== Equus caballus Cystatin C (CST3) [A0A3Q2I5T2] ==

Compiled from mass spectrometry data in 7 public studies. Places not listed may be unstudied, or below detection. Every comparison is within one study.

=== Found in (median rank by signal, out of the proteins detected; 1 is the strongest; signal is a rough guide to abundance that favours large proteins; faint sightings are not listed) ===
- seminal plasma: rank 20 of 550 (1 study)
- synovial fluid: rank 200 of 420 (2 studies, 91 to 300)
- superficial digital flexor tendon: rank 790 of 4600 (1 study)
- common digital extensor tendon: rank 760 of 3800 (1 study)
- articular cartilage: rank 670 of 3000 (1 study)
- deep digital flexor tendon: rank 820 of 3900 (1 study)
- left atrium: rank 860 of 2800 (2 studies, 820 to 890)
- left ventricle: rank 860 of 2700 (1 study)
- right atrium: rank 950 of 3000 (1 study)